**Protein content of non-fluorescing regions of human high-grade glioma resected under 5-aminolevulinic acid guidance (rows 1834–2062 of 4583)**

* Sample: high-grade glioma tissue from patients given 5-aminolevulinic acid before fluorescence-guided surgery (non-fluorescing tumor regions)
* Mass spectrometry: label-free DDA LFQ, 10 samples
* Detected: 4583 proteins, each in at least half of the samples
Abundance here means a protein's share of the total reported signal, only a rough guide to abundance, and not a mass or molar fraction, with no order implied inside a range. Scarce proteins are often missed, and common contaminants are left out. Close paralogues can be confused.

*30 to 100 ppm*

| gene name | accession | name |
| --- | --- | --- |
| ABCC3 | O15438 | ATP-binding cassette sub-family C member 3 |
| ABCE1 | P61221 | ATP-binding cassette sub-family E member 1 |
| ACOT8 | O14734 | Acyl-coenzyme A thioesterase 8 |
| ACOX3 | O15254 | Peroxisomal acyl-coenzyme A oxidase 3 |
| ACSF2 | Q96CM8 | Medium-chain acyl-CoA ligase ACSF2, mitochondrial |
| ADAR | P55265 | Double-stranded RNA-specific adenosine deaminase |
| AFDN | P55196 | Afadin |
| AIF1L | Q9BQI0 | Allograft inflammatory factor 1-like |
| AKAP9 | Q99996 | A-kinase anchor protein 9 |
| ANP32E | Q9BTT0 | Acidic leucine-rich nuclear phosphoprotein 32 family member E |
| AP3B1 | O00203 | AP-3 complex subunit beta-1 |
| API5 | Q9BZZ5 | Apoptosis inhibitor 5 |
| APOB | P04114 | Apolipoprotein B-100 |
| APPL1 | Q9UKG1 | DCC-interacting protein 13-alpha |
| ARF6 | P62330 | ADP-ribosylation factor 6 |
| ARHGEF2 | Q92974 | Rho guanine nucleotide exchange factor 2 |
| ARHGEF7 | Q14155 | Rho guanine nucleotide exchange factor 7 |
| ARRB1 | P49407 | Beta-arrestin-1 |
| ATG3 | Q9NT62 | Ubiquitin-like-conjugating enzyme ATG3 |
| ATXN10 | Q9UBB4 | Ataxin-10 |
| BCL2L13 | Q9BXK5 | Bcl-2-like protein 13 |
| BLMH | Q13867 | Bleomycin hydrolase |
| BOLA2 | Q9H3K6 | BolA-like protein 2 |
| BPGM | P07738 | Bisphosphoglycerate mutase |
| BPNT1 | O95861 | 3'(2'),5'-bisphosphate nucleotidase 1 |
| BROX | Q5VW32 | BRO1 domain-containing protein BROX |
| BZW1 | Q7L1Q6 | eIF5-mimic protein 2 |
| C11orf54 | Q9H0W9 | Ester hydrolase C11orf54 |
| C2CD2 | Q9Y426 | C2 domain-containing protein 2 |
| CAPN5 | O15484 | Calpain-5 |
| CASK | O14936 | Peripheral plasma membrane protein CASK |
| CDK5RAP3 | Q96JB5 | CDK5 regulatory subunit-associated protein 3 |
| CHMP5 | Q9NZZ3 | Charged multivesicular body protein 5 |
| CLTCL1 | P53675 | Clathrin heavy chain 2 |
| CMAS | Q8NFW8 | N-acylneuraminate cytidylyltransferase |
| CMBL | Q96DG6 | Carboxymethylenebutenolidase homolog |
| CNBP | P62633 | CCHC-type zinc finger nucleic acid binding protein |
| COL14A1 | Q05707 | Collagen alpha-1(XIV) chain |
| COPB1 | P53618 | Coatomer subunit beta |
| COPG1 | Q9Y678 | Coatomer subunit gamma-1 |
| COPS7A | Q9UBW8 | COP9 signalosome complex subunit 7a |
| CRTAP | O75718 | Cartilage-associated protein |
| CSDE1 | O75534 | Cold shock domain-containing protein E1 |
| CTSL | P07711 | Procathepsin L |
| CYBB | P04839 | NADPH oxidase 2 |
| DAD1 | P61803 | Dolichyl-diphosphooligosaccharide--protein glycosyltransferase subunit DAD1 |
| DBT | P11182 | Lipoamide acyltransferase component of branched-chain alpha-keto acid dehydrogenase complex, mitochondrial |
| DCAF7 | P61962 | DDB1- and CUL4-associated factor 7 |
| DCTN3 | O75935 | Dynactin subunit 3 |
| DDX19A | Q9NUU7 | ATP-dependent RNA helicase DDX19A |
| DLG1 | Q12959 | Disks large homolog 1 |
| DPM3 | Q9P2X0 | Dolichol-phosphate mannosyltransferase subunit 3 |
| DUT | P33316 | Deoxyuridine 5'-triphosphate nucleotidohydrolase, mitochondrial |
| DYNC1LI1 | Q9Y6G9 | Cytoplasmic dynein 1 light intermediate chain 1 |
| DYNLT3 | P51808 | Dynein light chain Tctex-type 3 |
| ECHDC1 | Q9NTX5 | Ethylmalonyl-CoA decarboxylase |
| EFTUD2 | Q15029 | 116 kDa U5 small nuclear ribonucleoprotein component |
| EIF3B | P55884 | Eukaryotic translation initiation factor 3 subunit B |
| EIF3G | O75821 | Eukaryotic translation initiation factor 3 subunit G |
| EPS15L1 | Q9UBC2 | Epidermal growth factor receptor substrate 15-like 1 |
| ERGIC1 | Q969X5 | Endoplasmic reticulum-Golgi intermediate compartment protein 1 |
| ERO1A | Q96HE7 | ERO1-like protein alpha |
| ETFDH | Q16134 | Electron transfer flavoprotein-ubiquinone oxidoreductase, mitochondrial |
| EXOC8 | Q8IYI6 | Exocyst complex component 8 |
| F3 | P13726 | Tissue factor |
| FAF2 | Q96CS3 | FAS-associated factor 2 |
| FAM98B | Q52LJ0 | Protein FAM98B |
| FBLL1 | A6NHQ2 | RNA 2'-O-methyltransferase FBLL1 |
| FGF1 | P05230 | Fibroblast growth factor 1 |
| FLNB | O75369 | Filamin-B |
| FLNC | Q14315 | Filamin-C |
| FRMD4A | Q9P2Q2 | FERM domain-containing protein 4A |
| FXR1 | P51114 | RNA-binding protein FXR1 |
| GAR1 | Q9NY12 | H/ACA ribonucleoprotein complex subunit 1 |
| GAS7 | O60861 | Growth arrest-specific protein 7 |
| GLRX5 | Q86SX6 | Glutaredoxin-related protein 5, mitochondrial |
| GM2A | P17900 | Ganglioside GM2 activator |
| GORASP2 | Q9H8Y8 | Golgi reassembly-stacking protein 2 |
| GPS1 | Q13098 | COP9 signalosome complex subunit 1 |
| GPSM1 | Q86YR5 | G-protein-signaling modulator 1 |
| GSDME | O60443 | Gasdermin-E |
| GSTT2B | P0CG30 | Glutathione S-transferase theta-2B |
| HAPLN1 | P10915 | Hyaluronan and proteoglycan link protein 1 |
| HBG1 | P69891 | Hemoglobin subunit gamma-1 |
| HCFC1 | P51610 | Host cell factor 1 |
| HDAC6 | Q9UBN7 | Protein deacetylase HDAC6 |
| HEXB | P07686 | Beta-hexosaminidase subunit beta |
| HIBCH | Q6NVY1 | 3-hydroxyisobutyryl-CoA hydrolase, mitochondrial |
| HIP1 | O00291 | Huntingtin-interacting protein 1 |
| HNRNPAB | Q99729 | Heterogeneous nuclear ribonucleoprotein A/B |
| HPCAL4 | Q9UM19 | Hippocalcin-like protein 4 |
| HRG | P04196 | Histidine-rich glycoprotein |
| HTT | P42858 | Huntingtin |
| IAH1 | Q2TAA2 | Isoamyl acetate-hydrolyzing esterase 1 homolog |
| IFI16 | Q16666 | Gamma-interferon-inducible protein 16 |
| IGHV3-15 | A0A0B4J1V0 | Immunoglobulin heavy variable 3-15 |
| INPP1 | P49441 | Inositol polyphosphate 1-phosphatase |
| ITGB2 | P05107 | Integrin beta-2 |
| JAM2 | P57087 | Junctional adhesion molecule B |
| KARS1 | Q15046 | Lysine--tRNA ligase |
| KIF13B | Q9NQT8 | Kinesin-like protein KIF13B |
| KPNA3 | O00505 | Importin subunit alpha-4 |
| KYAT3 | Q6YP21 | Kynurenine--oxoglutarate transaminase 3 |
| LAMA2 | P24043 | Laminin subunit alpha-2 |
| LAMA4 | Q16363 | Laminin subunit alpha-4 |
| LANCL2 | Q9NS86 | LanC-like protein 2 |
| LARS1 | Q9P2J5 | Leucine--tRNA ligase, cytoplasmic |
| MAP1S | Q66K74 | Microtubule-associated protein 1S |
| MBOAT7 | Q96N66 | Membrane-bound acylglycerophosphatidylinositol O-acyltransferase MBOAT7 |
| MCAM | P43121 | Cell surface glycoprotein MUC18 |
| MCCC1 | Q96RQ3 | Methylcrotonoyl-CoA carboxylase subunit alpha, mitochondrial |
| MESD | Q14696 | LRP chaperone MESD |
| MFF | Q9GZY8 | Mitochondrial fission factor |
| MMUT | P22033 | Methylmalonyl-CoA mutase, mitochondrial |
| MOGS | Q13724 | Mannosyl-oligosaccharide glucosidase |
| MPDU1 | O75352 | Mannose-P-dolichol utilization defect 1 protein |
| MPP1 | Q00013 | 55 kDa erythrocyte membrane protein |
| MRPS27 | Q92552 | Small ribosomal subunit protein mS27 |
| MTDH | Q86UE4 | Protein LYRIC |
| MTX1 | Q13505 | Metaxin-1 |
| MVD | P53602 | Diphosphomevalonate decarboxylase |
| MXRA7 | P84157 | Matrix-remodeling-associated protein 7 |
| NAA10 | P41227 | N-alpha-acetyltransferase 10 |
| NBAS | A2RRP1 | NBAS subunit of NRZ tethering complex |
| NDUFAB1 | O14561 | Acyl carrier protein, mitochondrial |
| NDUFC2 | O95298 | NADH dehydrogenase [ubiquinone] 1 subunit C2 |
| NEBL | O76041 | Nebulette |
| NHERF2 | Q15599 | Na(+)/H(+) exchange regulatory cofactor NHE-RF2 |
| NOP58 | Q9Y2X3 | Nucleolar protein 58 |
| NUDCD2 | Q8WVJ2 | NudC domain-containing protein 2 |
| OCRL | Q01968 | Inositol polyphosphate 5-phosphatase OCRL |
| OSTF1 | Q92882 | Osteoclast-stimulating factor 1 |
| P4HA1 | P13674 | Prolyl 4-hydroxylase subunit alpha-1 |
| PABPC4 | Q13310 | Polyadenylate-binding protein 4 |
| PBK | Q96KB5 | Lymphokine-activated killer T-cell-originated protein kinase |
| PDE4DIP | Q5VU43 | Myomegalin |
| PDK3 | Q15120 | [Pyruvate dehydrogenase (acetyl-transferring)] kinase isozyme 3, mitochondrial |
| PDLIM7 | Q9NR12 | PDZ and LIM domain protein 7 |
| PEF1 | Q9UBV8 | Peflin |
| PFDN4 | Q9NQP4 | Prefoldin subunit 4 |
| PHF24 | Q9UPV7 | PHD finger protein 24 |
| PLCD3 | Q8N3E9 | 1-phosphatidylinositol 4,5-bisphosphate phosphodiesterase delta-3 |
| PLCL1 | Q15111 | Inactive phospholipase C-like protein 1 |
| PLOD2 | O00469 | Procollagen-lysine,2-oxoglutarate 5-dioxygenase 2 |
| PPM1A | P35813 | Protein phosphatase 1A |
| PPM1F | P49593 | Protein phosphatase 1F |
| PPME1 | Q9Y570 | Protein phosphatase methylesterase 1 |
| PPP2R5D | Q14738 | Serine/threonine-protein phosphatase 2A 56 kDa regulatory subunit delta isoform |
| PREP | P48147 | Prolyl endopeptidase |
| PREX1 | Q8TCU6 | Phosphatidylinositol 3,4,5-trisphosphate-dependent Rac exchanger 1 protein |
| PRMT5 | O14744 | Protein arginine N-methyltransferase 5 |
| PRPSAP1 | Q14558 | Phosphoribosyl pyrophosphate synthase-associated protein 1 |
| PSMB9 | P28065 | Proteasome subunit beta type-9 |
| PTGR1 | Q14914 | Prostaglandin reductase 1 |
| PTRHD1 | Q6GMV3 | Putative peptidyl-tRNA hydrolase PTRHD1 |
| PYGL | P06737 | Glycogen phosphorylase, liver form |
| RAB23 | Q9ULC3 | Ras-related protein Rab-23 |
| RAB3GAP1 | Q15042 | Rab3 GTPase-activating protein catalytic subunit |
| RARS1 | P54136 | Arginine--tRNA ligase, cytoplasmic |
| RASGRF2 | O14827 | Ras-specific guanine nucleotide-releasing factor 2 |
| RBBP7 | Q16576 | Histone-binding protein RBBP7 |
| RBM3 | P98179 | RNA-binding protein 3 |
| RBM8A | Q9Y5S9 | RNA-binding protein 8A |
| RIGI | O95786 | Antiviral innate immune response receptor RIG-I |
| RNASET2 | O00584 | Ribonuclease T2 |
| RNF40 | O75150 | E3 ubiquitin-protein ligase BRE1B |
| RPA3 | P35244 | Replication protein A 14 kDa subunit |
| RPL35A | P18077 | Large ribosomal subunit protein eL33 |
| RPL36AL | Q969Q0 | Ribosomal protein eL42-like |
| S100A16 | Q96FQ6 | Protein S100-A16 |
| S100A8 | P05109 | Protein S100-A8 |
| SART3 | Q15020 | Spliceosome associated factor 3, U4/U6 recycling protein |
| SASH1 | O94885 | SAM and SH3 domain-containing protein 1 |
| SCD5 | Q86SK9 | Stearoyl-CoA desaturase 5 |
| SCOC | Q9UIL1 | Short coiled-coil protein |
| SCRIB | Q14160 | Protein scribble homolog |
| SDCBP | O00560 | Syntenin-1 |
| SEC23A | Q15436 | Protein transport protein Sec23A |
| SEC61B | P60468 | Protein transport protein Sec61 subunit beta |
| SEC62 | Q99442 | Translocation protein SEC62 |
| SELENOF | O60613 | Selenoprotein F |
| SERPING1 | P05155 | Plasma protease C1 inhibitor |
| SF3B2 | Q13435 | Splicing factor 3B subunit 2 |
| SF3B3 | Q15393 | Splicing factor 3B subunit 3 |
| SIPA1 | Q96FS4 | Signal-induced proliferation-associated protein 1 |
| SLIRP | Q9GZT3 | SRA stem-loop-interacting RNA-binding protein, mitochondrial |
| SLK | Q9H2G2 | STE20-like serine/threonine-protein kinase |
| SMC1A | Q14683 | Structural maintenance of chromosomes protein 1A |
| SMC3 | Q9UQE7 | Structural maintenance of chromosomes protein 3 |
| SNAP23 | O00161 | Synaptosomal-associated protein 23 |
| SNRNP200 | O75643 | U5 small nuclear ribonucleoprotein 200 kDa helicase |
| SNX2 | O60749 | Sorting nexin-2 |
| SRM | P19623 | Spermidine synthase |
| STARD7 | Q9NQZ5 | StAR-related lipid transfer protein 7, mitochondrial |
| STAT2 | P52630 | Signal transducer and activator of transcription 2 |
| SUGT1 | Q9Y2Z0 | Protein SGT1 homolog |
| SUN2 | Q9UH99 | SUN domain-containing protein 2 |
| SWAP70 | Q9UH65 | Switch-associated protein 70 |
| TAP2 | Q03519 | Antigen peptide transporter 2 |
| TAPBP | O15533 | Tapasin |
| TBCC | Q15814 | Tubulin-specific chaperone C |
| TET1 | Q8NFU7 | Methylcytosine dioxygenase TET1 |
| TGFB1I1 | O43294 | Transforming growth factor beta-1-induced transcript 1 protein |
| TIMM50 | Q3ZCQ8 | Mitochondrial import inner membrane translocase subunit TIM50 |
| TM9SF3 | Q9HD45 | Transmembrane 9 superfamily member 3 |
| TMEM11 | P17152 | Transmembrane protein 11, mitochondrial |
| TMOD1 | P28289 | Tropomodulin-1 |
| TNKS1BP1 | Q9C0C2 | 182 kDa tankyrase-1-binding protein |
| TNS3 | Q68CZ2 | Tensin-3 |
| TOMM20 | Q15388 | Mitochondrial import receptor subunit TOM20 homolog |
| TPR | P12270 | Nucleoprotein TPR |
| TRMT112 | Q9UI30 | Multifunctional methyltransferase subunit TRM112-like protein |
| TSPO | P30536 | Translocator protein |
| TUBA8 | Q9NY65 | Tubulin alpha-8 chain |
| TUBG1/TUBG2 | P23258 | Tubulin gamma-1 chain |
| TWF1 | Q12792 | Twinfilin-1 |
| UBE2O | Q9C0C9 | (E3-independent) E2 ubiquitin-conjugating enzyme |
| UBQLN2 | Q9UHD9 | Ubiquilin-2 |
| UBR4 | Q5T4S7 | E3 ubiquitin-protein ligase UBR4 |
| UBXN6 | Q9BZV1 | UBX domain-containing protein 6 |
| UCHL3 | P15374 | Ubiquitin carboxyl-terminal hydrolase isozyme L3 |
| USP7 | Q93009 | Ubiquitin carboxyl-terminal hydrolase 7 |
| USP9X | Q93008 | Ubiquitin carboxyl-terminal hydrolase 9X |
| VAT1L | Q9HCJ6 | Synaptic vesicle membrane protein VAT-1 homolog-like |
| VPS26A | O75436 | Vacuolar protein sorting-associated protein 26A |
| VPS26B | Q4G0F5 | Vacuolar protein sorting-associated protein 26B |
| VPS4A | Q9UN37 | Vacuolar protein sorting-associated protein 4A |
| WASF2 | Q9Y6W5 | Actin-binding protein WASF2 |
| WASHC5 | Q12768 | WASH complex subunit 5 |